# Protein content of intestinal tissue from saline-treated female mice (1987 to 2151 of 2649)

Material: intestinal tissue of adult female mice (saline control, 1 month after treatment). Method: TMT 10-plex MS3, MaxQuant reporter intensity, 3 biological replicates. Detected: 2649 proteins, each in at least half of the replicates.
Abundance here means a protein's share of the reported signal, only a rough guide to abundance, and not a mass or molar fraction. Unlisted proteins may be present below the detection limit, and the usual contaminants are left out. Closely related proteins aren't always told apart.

| rank | gene | accession | description | abundance (ppm) | found in |
| --- | --- | --- | --- | --- | --- |
| 1987 | Dnajc11 | Q5U458 | DnaJ homolog subfamily C member 11 | 14 | 3/3 |
| 1988 | Slc5a4b | Q91ZP4 | Solute carrier family 5 member 4B | 14 | 3/3 |
| 1989 | Cdh13 | Q9WTR5 | Cadherin-13 | 14 | 3/3 |
| 1990 | Vac14 | Q80WQ2 | Protein VAC14 homolog | 14 | 3/3 |
| 1991 | Tomm70 | Q9CZW5 | Mitochondrial import receptor subunit TOM70 | 14 | 3/3 |
| 1992 | Appl1 | Q8K3H0 | DCC-interacting protein 13-alpha | 14 | 3/3 |
| 1993 | Acad10 | Q8K370 | Acyl-CoA dehydrogenase family member 10 | 14 | 3/3 |
| 1994 | Cyp4f13 | Q99N19 | Cytochrome P450 CYP4F13 | 14 | 3/3 |
| 1995 | Tatdn1 | Q6P8M1 | Deoxyribonuclease TATDN1 | 14 | 3/3 |
| 1996 | Psme3 | P61290 | Proteasome activator complex subunit 3 | 14 | 3/3 |
| 1997 | F2 | P19221 | Prothrombin | 14 | 3/3 |
| 1998 | Mybbp1a | Q7TPV4 | Myb-binding protein 1A | 14 | 3/3 |
| 1999 | Rap2c/Rap2a/Rap2b | Q8BU31 | Ras-related protein Rap-2c | 14 | 3/3 |
| 2000 | Cstf1 | Q99LC2 | Cleavage stimulation factor subunit 1 | 14 | 3/3 |
| 2001 | Clip2 | Q9Z0H8 | CAP-Gly domain-containing linker protein 2 | 14 | 3/3 |
| 2002 | Rab4a | P56371 | Ras-related protein Rab-4A | 14 | 3/3 |
| 2003 | Gars1 | Q9CZD3 | Glycine--tRNA ligase | 14 | 3/3 |
| 2004 | Copz1 | P61924 | Coatomer subunit zeta-1 | 14 | 3/3 |
| 2005 | Lancl1 | O89112 | Glutathione S-transferase LANCL1 | 13 | 3/3 |
| 2006 | Ptprg | Q05909 | Receptor-type tyrosine-protein phosphatase gamma | 13 | 3/3 |
| 2007 | Pmpcb | Q9CXT8 | Mitochondrial-processing peptidase subunit beta | 13 | 3/3 |
| 2008 | Mrc1 | Q61830 | Macrophage mannose receptor 1 | 13 | 3/3 |
| 2009 | Usp15 | Q8R5H1 | Ubiquitin carboxyl-terminal hydrolase 15 | 13 | 3/3 |
| 2010 | Raly | Q64012 | RNA-binding protein Raly | 13 | 3/3 |
| 2011 | Pc | Q05920 | Pyruvate carboxylase, mitochondrial | 13 | 3/3 |
| 2012 | Exosc7 | Q9D0M0 | Exosome complex exonuclease RRP42 | 13 | 3/3 |
| 2013 | Ndrg3 | Q9QYF9 | Protein NDRG3 | 13 | 3/3 |
| 2014 | Nckap1 | P28660 | Nck-associated protein 1 | 13 | 3/3 |
| 2015 | Abcc3 | B2RX12 | ATP-binding cassette sub-family C member 3 | 13 | 3/3 |
| 2016 | Ptrhd1 | D3Z4S3 | Putative peptidyl-tRNA hydrolase PTRHD1 | 13 | 3/3 |
| 2017 | Chka | O54804 | Choline kinase alpha | 13 | 3/3 |
| 2018 | Timm13 | P62075 | Mitochondrial import inner membrane translocase subunit Tim13 | 13 | 3/3 |
| 2019 | Micu1 | Q8VCX5 | Calcium uptake protein 1, mitochondrial | 13 | 3/3 |
| 2020 | Nectin1 | Q9JKF6 | Nectin-1 | 13 | 3/3 |
| 2021 | Znf330 | Q922H9 | Zinc finger protein 330 | 13 | 3/3 |
| 2022 | Ceacam18 | Q9D871 | Cell adhesion molecule CEACAM18 | 13 | 3/3 |
| 2023 | Rp2 | Q9EPK2 | Protein XRP2 | 13 | 3/3 |
| 2024 | Lima1 | Q9ERG0 | LIM domain and actin-binding protein 1 | 13 | 3/3 |
| 2025 | Ssrp1 | Q08943 | FACT complex subunit SSRP1 | 13 | 3/3 |
| 2026 | Igkv9-124 | A0A075B5K2 | Immunoglobulin kappa chain variable 9-124 | 13 | 3/3 |
| 2027 | Hdac10 | Q6P3E7 | Polyamine deacetylase HDAC10 | 13 | 3/3 |
| 2028 | Cd81 | P35762 | CD81 antigen | 13 | 3/3 |
| 2029 | Srp9 | P49962 | Signal recognition particle 9 kDa protein | 13 | 3/3 |
| 2030 | Nampt | Q99KQ4 | Nicotinamide phosphoribosyltransferase | 13 | 3/3 |
| 2031 | Ppp4c | P97470 | Serine/threonine-protein phosphatase 4 catalytic subunit | 13 | 3/3 |
| 2032 | Pdzd11 | Q9CZG9 | PDZ domain-containing protein 11 | 13 | 3/3 |
| 2033 | Pls3 | Q99K51 | Plastin-3 | 13 | 3/3 |
| 2034 | Llgl2 | Q3TJ91 | LLGL scribble cell polarity complex component 2 | 13 | 3/3 |
| 2035 | Stom | P54116 | Stomatin | 13 | 3/3 |
| 2036 | Slc36a1 | Q8K4D3 | Proton-coupled amino acid transporter 1 | 13 | 3/3 |
| 2037 | Slc4a7 | H6WZF5 | Anion exchange protein | 13 | 3/3 |
| 2038 | Acsf2 | Q8VCW8 | Medium-chain acyl-CoA ligase ACSF2, mitochondrial | 13 | 3/3 |
| 2039 | RTRAF | Q9CQE8 | RNA transcription, translation and transport factor protein | 13 | 3/3 |
| 2040 | Hspa12a | Q8K0U4 | Heat shock 70 kDa protein 12A | 13 | 3/3 |
| 2041 | Tm9sf3 | Q9ET30 | Transmembrane 9 superfamily member 3 | 13 | 3/3 |
| 2042 | Erlec1 | Q8VEH8 | Endoplasmic reticulum lectin 1 | 13 | 3/3 |
| 2043 | Dglucy | Q8BH86 | D-glutamate cyclase, mitochondrial | 13 | 3/3 |
| 2044 | Tor1aip2 | Q8BYU6 | Torsin-1A-interacting protein 2 | 13 | 3/3 |
| 2045 | Itgal | P24063 | Integrin alpha-L | 13 | 3/3 |
| 2046 | Rps6ka1 | P18653 | Ribosomal protein S6 kinase alpha-1 | 13 | 3/3 |
| 2047 | Chchd2 | Q9D1L0 | Coiled-coil-helix-coiled-coil-helix domain-containing protein 2 | 13 | 3/3 |
| 2048 | Sap18 | O55128 | Histone deacetylase complex subunit SAP18 | 13 | 3/3 |
| 2049 | Rps5 | P97461 | Small ribosomal subunit protein uS7 | 12 | 3/3 |
| 2050 | Adam17 | Q9Z0F8 | Disintegrin and metalloproteinase domain-containing protein 17 | 12 | 3/3 |
| 2051 | Ehd2 | Q8BH64 | EH domain-containing protein 2 | 12 | 3/3 |
| 2052 | Rab4b | Q91ZR1 | Ras-related protein Rab-4B | 12 | 3/3 |
| 2053 | Nlrp6 | Q91WS2 | NACHT, LRR and PYD domains-containing protein 6 | 12 | 3/3 |
| 2054 | Mical1 | Q8VDP3 | [F-actin]-monooxygenase MICAL1 | 12 | 3/3 |
| 2055 | Nmnat1 | Q9EPA7 | Nicotinamide/nicotinic acid mononucleotide adenylyltransferase 1 | 12 | 3/3 |
| 2056 | Ldlr | P35951 | Low-density lipoprotein receptor | 12 | 3/3 |
| 2057 | Stard10 | Q9JMD3 | START domain-containing protein 10 | 12 | 3/3 |
| 2058 | Erh | P84089 | Enhancer of rudimentary homolog | 12 | 3/3 |
| 2059 | Naaa | Q9D7V9 | N-acylethanolamine-hydrolyzing acid amidase | 12 | 3/3 |
| 2060 | Igkv1-135 | A0A0B4J1H7 | Immunoglobulin kappa variable 1-135 | 12 | 3/3 |
| 2061 | Mst1r | Q62190 | Macrophage-stimulating protein receptor | 12 | 3/3 |
| 2062 | Naa25 | Q8BWZ3 | N-alpha-acetyltransferase 25, NatB auxiliary subunit | 12 | 3/3 |
| 2063 | Cab39 | Q06138 | Calcium-binding protein 39 | 12 | 3/3 |
| 2064 | Ube2v2/Ube2v1 | Q9D2M8 | Ubiquitin-conjugating enzyme E2 variant 2 | 12 | 3/3 |
| 2065 | Psme3ip1 | Q91WE2 | PSME3-interacting protein | 12 | 3/3 |
| 2066 | Rrp9 | Q91WM3 | U3 small nucleolar RNA-interacting protein 2 | 12 | 3/3 |
| 2067 | Lrg1 | Q91XL1 | Leucine-rich HEV glycoprotein | 12 | 3/3 |
| 2068 | Btnl1 | Q7TST0 | Butyrophilin-like protein 1 | 12 | 3/3 |
| 2069 | Ddah1 | Q9CWS0 | N(G),N(G)-dimethylarginine dimethylaminohydrolase 1 | 12 | 3/3 |
| 2070 | D3Ertd751e | Q8BGN2 | UPF0462 protein C4orf33 homolog | 12 | 3/3 |
| 2071 | Inmt | P40936 | Indolethylamine N-methyltransferase | 12 | 3/3 |
| 2072 | Ceacam20 | Q9D2Z1 | Cell adhesion molecule CEACAM20 | 12 | 3/3 |
| 2073 | Cox15 | Q8BJ03 | Heme A synthase COX15 | 12 | 3/3 |
| 2074 | Ier3ip1 | Q9CR20 | Immediate early response 3-interacting protein 1 | 12 | 2/3 |
| 2075 | Nsun2 | Q1HFZ0 | RNA cytosine C(5)-methyltransferase NSUN2 | 12 | 3/3 |
| 2076 | Cops5 | O35864 | COP9 signalosome complex subunit 5 | 12 | 3/3 |
| 2077 | Gart | Q64737 | Trifunctional purine biosynthetic protein adenosine-3 | 12 | 3/3 |
| 2078 | Nup37 | Q9CWU9 | Nucleoporin Nup37 | 12 | 3/3 |
| 2079 | Hacl1 | Q9QXE0 | 2-hydroxyacyl-CoA lyase 1 | 12 | 3/3 |
| 2080 | Osbpl11/Osbpl10 | Q8CI95 | Oxysterol-binding protein-related protein 11 | 12 | 3/3 |
| 2081 | Lgalsl | Q8VED9 | Galectin-related protein | 12 | 3/3 |
| 2082 | Pla2g1b | Q9Z0Y2 | Phospholipase A2 | 12 | 3/3 |
| 2083 | Lin7c | O88952 | Protein lin-7 homolog C | 11 | 3/3 |
| 2084 | Timm44 | O35857 | Mitochondrial import inner membrane translocase subunit TIM44 | 11 | 3/3 |
| 2085 | Rdx | P26043 | Radixin | 11 | 3/3 |
| 2086 | Rps26 | P62855 | Small ribosomal subunit protein eS26 | 11 | 3/3 |
| 2087 | Abcd1 | P48410 | ATP-binding cassette sub-family D member 1 | 11 | 3/3 |
| 2088 | Trim28 | Q62318 | Transcription intermediary factor 1-beta | 11 | 3/3 |
| 2089 | Ak3 | Q9WTP7 | GTP:AMP phosphotransferase AK3, mitochondrial | 11 | 3/3 |
| 2090 | Thoc2 | B1AZI6 | THO complex subunit 2 | 11 | 3/3 |
| 2091 | Arfip1 | G5E8V9 | Arfaptin-1 | 11 | 3/3 |
| 2092 | Afg3l2 | Q8JZQ2 | Mitochondrial inner membrane m-AAA protease component AFG3L2 | 11 | 3/3 |
| 2093 | Enpp7 | Q3TIW9 | Ectonucleotide pyrophosphatase/phosphodiesterase family member 7 | 11 | 3/3 |
| 2094 | Lars1 | Q8BMJ2 | Leucine--tRNA ligase, cytoplasmic | 11 | 3/3 |
| 2095 | Clca3b | E9PUL3 | Chloride channel accessory 3B | 11 | 3/3 |
| 2096 | Cpsf1 | Q9EPU4 | Cleavage and polyadenylation specificity factor subunit 1 | 11 | 3/3 |
| 2097 | Cnot1 | Q6ZQ08 | CCR4-NOT transcription complex subunit 1 | 11 | 3/3 |
| 2098 | Rab5a | Q9CQD1 | Ras-related protein Rab-5A | 11 | 3/3 |
| 2099 | Plekho2 | Q8K124 | Pleckstrin homology domain-containing family O member 2 | 11 | 3/3 |
| 2100 | Baiap2l1 | Q9DBJ3 | BAR/IMD domain-containing adapter protein 2-like 1 | 11 | 3/3 |
| 2101 | Rab3gap2 | Q8BMG7 | Rab3 GTPase-activating protein non-catalytic subunit | 11 | 3/3 |
| 2102 | Ints3 | Q7TPD0 | Integrator complex subunit 3 | 11 | 3/3 |
| 2103 | Lmtk2 | Q3TYD6 | Serine/threonine-protein kinase LMTK2 | 11 | 3/3 |
| 2104 | Decr2 | Q9WV68 | Peroxisomal 2,4-dienoyl-CoA reductase [(3E)-enoyl-CoA-producing] | 11 | 3/3 |
| 2105 | Eng | Q63961 | Endoglin | 11 | 3/3 |
| 2106 | Tbc1d15 | Q9CXF4 | TBC1 domain family member 15 | 11 | 3/3 |
| 2107 | Snx5 | Q9D8U8 | Sorting nexin-5 | 11 | 3/3 |
| 2108 | Parva | Q9EPC1 | Alpha-parvin | 11 | 3/3 |
| 2109 | Agpat3 | Q9D517 | 1-acyl-sn-glycerol-3-phosphate acyltransferase gamma | 11 | 3/3 |
| 2110 | Arl6ip1 | Q9JKW0 | ADP-ribosylation factor-like protein 6-interacting protein 1 | 11 | 3/3 |
| 2111 | Tmed5 | Q9CXE7 | Transmembrane emp24 domain-containing protein 5 | 11 | 3/3 |
| 2112 | Eif4g2 | Q62448 | Eukaryotic translation initiation factor 4 gamma 2 | 11 | 3/3 |
| 2113 | Srsf3 | P84104 | Serine/arginine-rich splicing factor 3 | 10 | 3/3 |
| 2114 | Pgghg | Q8BP56 | Protein-glucosylgalactosylhydroxylysine glucosidase | 10 | 3/3 |
| 2115 | Slc39a14 | Q75N73 | Metal cation symporter ZIP14 | 10 | 3/3 |
| 2116 | Exog | Q8C163 | Nuclease EXOG, mitochondrial | 10 | 3/3 |
| 2117 | Tspan31 | Q9CQ88 | Tetraspanin-31 | 10 | 3/3 |
| 2118 | Cemip2 | Q5FWI3 | Cell surface hyaluronidase | 10 | 3/3 |
| 2119 | Mfge8 | P21956 | Lactadherin | 10 | 3/3 |
| 2120 | S100g | P97816 | Protein S100-G | 10 | 3/3 |
| 2121 | Rrm2 | P11157 | Ribonucleoside-diphosphate reductase subunit M2 | 10 | 3/3 |
| 2122 | Lss | Q8BLN5 | Lanosterol synthase | 10 | 3/3 |
| 2123 | Fam3d/Fam3a | P97805 | Protein FAM3D | 10 | 3/3 |
| 2124 | Pip4k2a | O70172 | Phosphatidylinositol 5-phosphate 4-kinase type-2 alpha | 10 | 3/3 |
| 2125 | Impa2 | Q91UZ5 | Inositol monophosphatase 2 | 10 | 3/3 |
| 2126 | Serpina3m | Q03734 | Serine protease inhibitor A3M | 10 | 3/3 |
| 2127 | Tes | P47226 | Testin | 10 | 3/3 |
| 2128 | Eif4e | P63073 | Eukaryotic translation initiation factor 4E | 10 | 3/3 |
| 2129 | Fam20b | Q8VCS3 | Glycosaminoglycan xylosylkinase | 10 | 3/3 |
| 2130 | Lims2 | Q91XD2 | LIM and senescent cell antigen-like-containing domain protein 2 | 10 | 3/3 |
| 2131 | Atp2b4 | Q6Q477 | Plasma membrane calcium-transporting ATPase 4 | 10 | 3/3 |
| 2132 | Egfr | Q01279 | Epidermal growth factor receptor | 10 | 3/3 |
| 2133 | Ctnnd1 | D3Z2H7 | Catenin delta-1 | 10 | 3/3 |
| 2134 | Ppp6r1 | Q7TSI3 | Serine/threonine-protein phosphatase 6 regulatory subunit 1 | 10 | 3/3 |
| 2135 | Trappc13 | Q3TIR1 | Trafficking protein particle complex subunit 13 | 10 | 3/3 |
| 2136 | Btbd1 | P58544 | BTB/POZ domain-containing protein 1 | 10 | 3/3 |
| 2137 | Abcg2/Abcg3 | Q7TMS5 | Broad substrate specificity ATP-binding cassette transporter ABCG2 | 10 | 3/3 |
| 2138 | Endog | O08600 | Endonuclease G, mitochondrial | 10 | 3/3 |
| 2139 | Dnajc19 | Q9CQV7 | Mitochondrial import inner membrane translocase subunit TIM14 | 10 | 3/3 |
| 2140 | Fmo4 | Q8VHG0 | Dimethylaniline monooxygenase [N-oxide-forming] 4 | 10 | 3/3 |
| 2141 | Ndufaf3 | Q9JKL4 | NADH dehydrogenase [ubiquinone] 1 alpha subcomplex assembly factor 3 | 10 | 3/3 |
| 2142 | Cul3 | Q9JLV5 | Cullin-3 | 10 | 3/3 |
| 2143 | Capg | P24452 | Macrophage-capping protein | 10 | 3/3 |
| 2144 | Hp1bp3 | Q3TEA8 | Heterochromatin protein 1-binding protein 3 | 9.9 | 3/3 |
| 2145 | S100a9 | P31725 | Protein S100-A9 | 9.9 | 3/3 |
| 2146 | Agmo | Q8BS35 | Alkylglycerol monooxygenase | 9.9 | 3/3 |
| 2147 | Rbm39 | Q8VH51 | RNA-binding protein 39 | 9.9 | 3/3 |
| 2148 | Hdgfl3 | Q9JMG7 | Hepatoma-derived growth factor-related protein 3 | 9.8 | 3/3 |
| 2149 | Ciapin1 | Q8WTY4 | Anamorsin | 9.8 | 3/3 |
| 2150 | Rnf128 | Q9D304 | E3 ubiquitin-protein ligase RNF128 | 9.8 | 3/3 |
| 2151 | Ahnak | E9Q616 | AHNAK nucleoprotein | 9.8 | 3/3 |